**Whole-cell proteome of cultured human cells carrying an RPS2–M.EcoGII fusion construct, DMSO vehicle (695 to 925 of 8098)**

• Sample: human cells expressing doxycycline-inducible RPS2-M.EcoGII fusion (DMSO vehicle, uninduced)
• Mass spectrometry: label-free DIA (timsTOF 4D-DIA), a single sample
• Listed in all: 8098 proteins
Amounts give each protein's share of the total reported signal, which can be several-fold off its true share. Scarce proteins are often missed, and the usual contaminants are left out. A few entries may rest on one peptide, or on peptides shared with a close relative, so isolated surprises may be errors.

RNA-binding protein Raly (RALY): 0.027%; Mitogen-activated protein kinase 15 (MAPK15): 0.027%; Protein SGT1 homolog (SUGT1): 0.027%; Alcohol dehydrogenase class-3 (ADH5): 0.027%; Deoxyuridine 5'-triphosphate nucleotidohydrolase, mitochondrial (DUT): 0.027%; Cystathionine beta-synthase (CBS): 0.027%; Tryptophan--tRNA ligase, cytoplasmic (WARS1): 0.027%; Coiled-coil-helix-coiled-coil-helix domain-containing protein 2 (CHCHD2/CHCHD2P9): 0.027%; Echinoderm microtubule-associated protein-like 4 (EML4): 0.027%; Isocitrate dehydrogenase [NAD] subunit alpha, mitochondrial (IDH3A): 0.027%; N-acetylneuraminate-9-phosphate synthase (NANS): 0.027%; Eukaryotic translation initiation factor 2 subunit 2 (EIF2S2): 0.027%; Thioredoxin-dependent peroxide reductase, mitochondrial (PRDX3): 0.027%; Nucleolar protein 56 (NOP56): 0.027%; Phosphoacetylglucosamine mutase (PGM3): 0.026%; Polypeptide N-acetylgalactosaminyltransferase 2 (GALNT2): 0.026%; MOB-like protein phocein (MOB4): 0.026%; Phosphoribosyl pyrophosphate synthase-associated protein 1 (PRPSAP1): 0.026%.
Spliceosome associated factor 3, U4/U6 recycling protein (SART3): 0.026%; Putative small nuclear ribonucleoprotein G-like protein 15 (SNRPGP15/SNRPG): 0.026%; BolA-like protein 2 (BOLA2): 0.026%; SRSF protein kinase 1 (SRPK1): 0.026%; Nuclear pore complex protein Nup50 (NUP50): 0.026%; Glutathione S-transferase Mu 3 (GSTM3): 0.026%; Amino acid transporter heavy chain SLC3A2 (SLC3A2): 0.026%; Ethylmalonyl-CoA decarboxylase (ECHDC1): 0.026%; Serine/threonine-protein kinase VRK1 (VRK1): 0.026%; ATP-dependent 6-phosphofructokinase, platelet type (PFKP): 0.026%; Putative ubiquitin-conjugating enzyme E2 N-like (UBE2NL/UBE2N): 0.026%; Acidic leucine-rich nuclear phosphoprotein 32 family member B (ANP32B): 0.026%; ELAV-like protein 1 (ELAVL1): 0.026%; DNA mismatch repair protein Msh2 (MSH2): 0.026%; NADH-ubiquinone oxidoreductase 75 kDa subunit, mitochondrial (NDUFS1): 0.026%; Polyribonucleotide nucleotidyltransferase 1, mitochondrial (PNPT1): 0.026%; S-methyl-5'-thioadenosine phosphorylase (MTAP): 0.026%; Ubiquitin carboxyl-terminal hydrolase 7 (USP7): 0.026%.
Adipocyte plasma membrane-associated protein (APMAP): 0.026%; Acylglycerol kinase, mitochondrial (AGK): 0.026%; Extended synaptotagmin-1 (ESYT1): 0.026%; Lanosterol 14-alpha demethylase (CYP51A1): 0.026%; Protein RRP5 homolog (PDCD11): 0.026%; Structural maintenance of chromosomes protein 2 (SMC2): 0.026%; Coatomer subunit delta (ARCN1): 0.026%; Elongation factor G, mitochondrial (GFM1): 0.026%; Ribosome biogenesis protein NSA2 homolog (NSA2): 0.025%; Spermidine synthase (SRM): 0.025%; 26S proteasome regulatory subunit 8 (PSMC5): 0.025%; Ribosome-binding protein 1 (RRBP1): 0.025%; Tetratricopeptide repeat protein 4 (TTC4): 0.025%; Serine/threonine-protein phosphatase 2B catalytic subunit beta isoform (PPP3CB/PPP3CC/PPP3CA): 0.025%; Eukaryotic translation initiation factor 3 subunit H (EIF3H): 0.025%; MICOS complex subunit MIC60 (IMMT): 0.025%; Heterogeneous nuclear ribonucleoprotein U-like protein 2 (HNRNPUL2): 0.025%; Cap-specific mRNA (nucleoside-2'-O-)-methyltransferase 1 (CMTR1): 0.025%.
NADH dehydrogenase [ubiquinone] 1 beta subcomplex subunit 4 (NDUFB4): 0.025%; Eukaryotic translation elongation factor 1 epsilon-1 (EEF1E1): 0.025%; RNA-binding protein 39 (RBM39): 0.025%; COP9 signalosome complex subunit 2 (COPS2): 0.025%; RNA-binding protein 4 (RBM4/RBM4B): 0.025%; 5'-nucleotidase domain-containing protein 2 (NT5DC2): 0.025%; Mitogen-activated protein kinase 1 (MAPK1): 0.025%; Splicing factor 3A subunit 1 (SF3A1): 0.025%; Splicing factor U2AF 65 kDa subunit (U2AF2): 0.025%; Transcription elongation regulator 1 (TCERG1): 0.025%; NADPH--cytochrome P450 reductase (POR): 0.025%; DNA-directed RNA polymerases I and III subunit RPAC1 (POLR1C): 0.025%; Proteasome subunit beta type-5 (PSMB5): 0.025%; NADH-cytochrome b5 reductase 3 (CYB5R3): 0.025%; Elongation factor 1-beta (EEF1B2): 0.025%; Mitochondrial amidoxime-reducing component 1 (MTARC1): 0.025%; Transcription elongation factor A protein 2 (TCEA2/TCEA1): 0.025%; Protein disulfide-isomerase (P4HB): 0.025%.
SUMO-activating enzyme subunit 1 (SAE1): 0.025%; RNA-binding protein PNO1 (PNO1): 0.024%; U2 small nuclear ribonucleoprotein B'' (SNRPB2): 0.024%; 26S proteasome non-ATPase regulatory subunit 7 (PSMD7): 0.024%; U6 snRNA-associated Sm-like protein LSm4 (LSM4): 0.024%; Density-regulated protein (DENR): 0.024%; Splicing factor 3A subunit 3 (SF3A3): 0.024%; Bifunctional methylenetetrahydrofolate dehydrogenase/cyclohydrolase, mitochondrial (MTHFD2): 0.024%; RNA-binding protein 12 (RBM12): 0.024%; DnaJ homolog subfamily C member 7 (DNAJC7): 0.024%; Catenin delta-1 (CTNND1): 0.024%; Importin subunit alpha-4 (KPNA3): 0.024%; Farnesyl pyrophosphate synthase (FDPS): 0.024%; Syntenin-1 (SDCBP): 0.024%; Protein mago nashi homolog 2 (MAGOHB/MAGOH): 0.024%; Protein Red (IK): 0.024%; PHD finger-like domain-containing protein 5A (PHF5A): 0.024%; Sorting nexin-3 (SNX3): 0.024%.
Mitochondrial disaggregase (CLPB): 0.024%; Xaa-Pro dipeptidase (PEPD): 0.024%; Ras-related protein Rab-6A (RAB6A): 0.024%; Protein unc-45 homolog A (UNC45A): 0.024%; Vacuolar protein sorting-associated protein 26A (VPS26A): 0.024%; High mobility group protein B3 (HMGB3): 0.024%; Pre-mRNA-processing factor 6 (PRPF6): 0.024%; Eukaryotic translation initiation factor 2 subunit 1 (EIF2S1): 0.024%; Procollagen galactosyltransferase 1 (COLGALT1): 0.024%; MOB kinase activator 1B (MOB1B/MOB1A): 0.024%; Eukaryotic translation initiation factor 4 gamma 2 (EIF4G2): 0.024%; Glutaredoxin-3 (GLRX3): 0.024%; Transmembrane protein 201 (TMEM201): 0.024%; Cytoplasmic dynein 1 light intermediate chain 1 (DYNC1LI1): 0.024%; Cation-independent mannose-6-phosphate receptor (IGF2R): 0.024%; Uridine 5'-monophosphate synthase (UMPS): 0.024%; Polyglutamine-binding protein 1 (PQBP1): 0.024%; Signal recognition particle subunit SRP54 (SRP54): 0.024%.
Hydroxymethylglutaryl-CoA synthase, cytoplasmic (HMGCS1): 0.024%; RNA-binding protein 34 (RBM34): 0.024%; 3'(2'),5'-bisphosphate nucleotidase 1 (BPNT1): 0.024%; ATP-dependent RNA helicase DDX42 (DDX42): 0.024%; Ubiquitin carboxyl-terminal hydrolase 10 (USP10): 0.024%; SNW domain-containing protein 1 (SNW1): 0.024%; Epoxide hydrolase 1 (EPHX1): 0.024%; Nucleolar and coiled-body phosphoprotein 1 (NOLC1): 0.024%; Spectrin alpha chain, non-erythrocytic 1 (SPTAN1): 0.023%; Eukaryotic translation initiation factor 5A-2 (EIF5A2/EIF5A/EIF5AL1): 0.023%; H/ACA ribonucleoprotein complex subunit 2 (NHP2): 0.023%; Nucleolar protein 58 (NOP58): 0.023%; Protein PRRC2C (PRRC2C): 0.023%; Signal peptidase complex catalytic subunit SEC11A (SEC11A): 0.023%; tRNA (guanine-N(7)-)-methyltransferase (METTL1): 0.023%; Purine nucleoside phosphorylase (PNP): 0.023%; Nuclear pore complex protein Nup93 (NUP93): 0.023%; Prefoldin subunit 2 (PFDN2): 0.023%.
E3 ubiquitin-protein ligase HUWE1 (HUWE1): 0.023%; Endoplasmic reticulum resident protein 29 (ERP29): 0.023%; Actin-related protein 2/3 complex subunit 2 (ARPC2): 0.023%; NADH dehydrogenase [ubiquinone] 1 alpha subcomplex assembly factor 2 (NDUFAF2): 0.023%; Microtubule-associated protein 4 (MAP4): 0.023%; KIF-binding protein (KIFBP): 0.023%; Peroxiredoxin-4 (PRDX4): 0.023%; Tubulin-folding cofactor B (TBCB): 0.023%; H/ACA ribonucleoprotein complex subunit 1 (GAR1): 0.023%; eIF5-mimic protein 1 (BZW2): 0.023%; Glutaminase kidney isoform, mitochondrial (GLS): 0.023%; Transmembrane 9 superfamily member 4 (TM9SF4): 0.023%; Serine/threonine-protein phosphatase 6 regulatory ankyrin repeat subunit B (ANKRD44): 0.023%; Cytochrome c1, heme protein, mitochondrial (CYC1): 0.023%; SUMO-activating enzyme subunit 2 (UBA2): 0.023%; Peptidyl-prolyl cis-trans isomerase FKBP3 (FKBP3): 0.023%; Regulation of nuclear pre-mRNA domain-containing protein 1A (RPRD1A): 0.023%; Dynamin-3 (DNM3/DNM2): 0.023%.
Spectrin beta chain, non-erythrocytic 1 (SPTBN1): 0.023%; Proteasome subunit alpha type-2 (PSMA2): 0.023%; GrpE protein homolog 1, mitochondrial (GRPEL1): 0.022%; Tyrosine-protein phosphatase non-receptor type 11 (PTPN11): 0.022%; N-alpha-acetyltransferase 11 (NAA11/NAA10): 0.022%; Nucleoprotein TPR (TPR): 0.022%; G-patch domain and KOW motifs-containing protein (GPKOW): 0.022%; Probable ATP-dependent RNA helicase DDX49 (DDX49): 0.022%; Hepatoma-derived growth factor-related protein 2 (HDGFL2): 0.022%; ATP-dependent RNA helicase DHX30 (DHX30): 0.022%; Annexin A1 (ANXA1): 0.022%; Anaphase-promoting complex subunit 7 (ANAPC7): 0.022%; Peptidyl-prolyl cis-trans isomerase G (PPIG): 0.022%; NEDD8-activating enzyme E1 regulatory subunit (NAE1): 0.022%; Acylamino-acid-releasing enzyme (APEH): 0.022%; Tubulin gamma-1 chain (TUBG1/TUBG2): 0.022%; Glyoxylate reductase/hydroxypyruvate reductase (GRHPR): 0.022%; Probable ATP-dependent RNA helicase DDX23 (DDX23): 0.022%.
U6 snRNA-associated Sm-like protein LSm6 (LSM6): 0.022%; Jupiter microtubule associated homolog 2 (JPT2): 0.022%; Serine palmitoyltransferase 1 (SPTLC1): 0.022%; 26S proteasome non-ATPase regulatory subunit 2 (PSMD2): 0.022%; RANBP2-like and GRIP domain-containing protein 8 (RGPD8/RANBP2/RGPD5): 0.022%; Methylosome protein WDR77 (WDR77): 0.022%; Chronophin (PDXP): 0.022%; Adenylate kinase isoenzyme 1 (AK1): 0.022%; Pyridoxal kinase (PDXK): 0.022%; Phosphatidylinositol transfer protein beta isoform (PITPNB): 0.022%; Proteasome assembly chaperone 2 (PSMG2): 0.022%; Protein CUSTOS (CUSTOS): 0.022%; Exosome RNA helicase MTR4 (MTREX): 0.022%; Ataxin-2 (ATXN2): 0.021%; Replication factor C subunit 5 (RFC5): 0.021%; Parkinson disease protein 7 (PARK7): 0.021%; Developmentally-regulated GTP-binding protein 1 (DRG1): 0.021%; E3 ubiquitin-protein ligase RBX1 (RBX1): 0.021%.
Phenylalanine--tRNA ligase beta subunit (FARSB): 0.021%; DAZ-associated protein 1 (DAZAP1): 0.021%; Very-long-chain (3R)-3-hydroxyacyl-CoA dehydratase 3 (HACD3): 0.021%; Putative lipid scramblase CLPTM1 (CLPTM1): 0.021%; TRPM8 channel-associated factor 1 (TCAF1): 0.021%; Serine/threonine-protein kinase PAK 2 (PAK2): 0.021%; GTP-binding protein Rheb (RHEB): 0.021%; Ras GTPase-activating protein-binding protein 2 (G3BP2): 0.021%; Nucleolysin TIAR (TIAL1/TIA1): 0.021%; DBIRD complex subunit ZNF326 (ZNF326): 0.021%; Lysosome membrane protein 2 (SCARB2): 0.021%; Importin-9 (IPO9): 0.021%; H/ACA ribonucleoprotein complex subunit 3 (NOP10): 0.021%; SUMO-conjugating enzyme UBC9 (UBE2I): 0.021%; Serine/threonine-protein kinase N2 (PKN2): 0.021%; Asparagine--tRNA ligase, cytoplasmic (NARS1): 0.021%; ADP-ribosylation factor 5 (ARF5): 0.021%; Prolyl endopeptidase (PREP): 0.021%.
Septin-2 (SEPTIN2): 0.021%; Aconitate hydratase, mitochondrial (ACO2): 0.021%; U3 small nucleolar RNA-associated protein 4 homolog (UTP4): 0.021%; Sorting nexin-1 (SNX1/SNX2): 0.021%; COP9 signalosome complex subunit 3 (COPS3): 0.021%; Rab-like protein 6 (RABL6): 0.021%; 7-dehydrocholesterol reductase (DHCR7): 0.021%; ADP/ATP translocase 1 (SLC25A4): 0.021%; Nucleolar complex protein 2 homolog (NOC2L): 0.021%; Hexokinase-1 (HK1): 0.021%; Transmembrane protein 43 (TMEM43): 0.021%; Hexokinase-2 (HK2): 0.021%; Ribonucleoprotein PTB-binding 1 (RAVER1): 0.021%; Copine-1 (CPNE1): 0.021%; Fatty acid CoA ligase Acsl3 (ACSL3): 0.021%; Tumor protein D54 (TPD52L2): 0.02%; SWI/SNF-related matrix-associated actin-dependent regulator of chromatin subfamily A member 5 (SMARCA5/SMARCA1): 0.02%; Ubiquitin carboxyl-terminal hydrolase isozyme L1 (UCHL1): 0.02%.
Ribosome biogenesis protein BRX1 homolog (BRIX1): 0.02%; Proteasome inhibitor PI31 subunit (PSMF1): 0.02%; Protein SON (SON): 0.02%; Cytoskeleton-associated protein 5 (CKAP5): 0.02%; Cleavage and polyadenylation specificity factor subunit 5 (NUDT21): 0.02%; CCHC-type zinc finger nucleic acid binding protein (CNBP): 0.02%; Vacuolar protein sorting-associated protein 4A (VPS4A): 0.02%; Desmoglein-2 (DSG2): 0.02%; Cold-inducible RNA-binding protein (CIRBP): 0.02%; Scavenger receptor class B member 1 (SCARB1): 0.02%; Nardilysin (NRDC): 0.02%; Desmoplakin (DSP): 0.02%; TIP41-like protein (TIPRL): 0.02%; Nucleoredoxin (NXN): 0.02%; DNA (cytosine-5)-methyltransferase 1 (DNMT1): 0.02%.